# Homo sapiens STAG3 (Cohesin subunit SA-3) [Q9UJ98]

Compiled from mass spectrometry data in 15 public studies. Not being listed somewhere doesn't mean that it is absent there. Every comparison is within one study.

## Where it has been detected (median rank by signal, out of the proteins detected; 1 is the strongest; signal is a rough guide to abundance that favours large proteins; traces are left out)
  testis [rank 820 of 5700 (1 study)]
  OVCAR-8 cells [rank 1800 of 6000 (1 study)]
  U1 cells (Homo sapiens with Human immunodeficiency virus 1) [rank 2700 of 6400 (1 study)]
  lymphoma cell lines [rank 3700 of 9100 (1 study)]
  OMM2.5 cells [rank 2200 of 3400 (1 study)]
  SEM cells [rank 3700 of 8100 (1 study)]
  HL-60 cells [rank 3200 of 5700 (1 study)]
  prostate cancer cells [rank 4100 of 8400 (2 studies, 3400 to 4800)]
  U937 cells [rank 4300 of 6400 (1 study)]
  trophectoderm-like cells [rank 5200 of 8600 (1 study)]
  NCI-H1568 cells [rank 5000 of 7200 (1 study)]

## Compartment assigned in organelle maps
  nucleus [NCI-H1568 cells, NCI-H1975 cells, NCI-H2009 cells]

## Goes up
  human LNCaP cells | compound T (48 h) vs DMSO | 1.5× (n=3)
  chromatin-enriched fraction of human H9 naive pluripotent stem cells | DNMT3L knockout vs wild type | 1.7× (n=3)

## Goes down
  human 22Rv1 prostate cancer cells vs human RWPE-1 benign prostate epithelial cells | 22Rv1 prostate cancer cells vs benign RWPE-1 cells, both in MEM | quantified only in RWPE-1 MEM (n=3)
  human PC3 prostate cancer cells vs human RWPE-1 benign prostate epithelial cells | PC3 prostate cancer cells vs benign RWPE-1 cells, both in MEM | quantified only in RWPE-1 MEM (n=3)